## APZ42_024254, Oligopeptidase A in Daphnia magna

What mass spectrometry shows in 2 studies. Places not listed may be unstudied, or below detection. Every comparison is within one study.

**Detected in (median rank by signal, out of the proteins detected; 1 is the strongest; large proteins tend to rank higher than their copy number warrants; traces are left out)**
* gut | #1700 of 5000 (1 study)
* whole organism | #1400 of 2300 (1 study)
* whole body | #2100 of 4400 (1 study)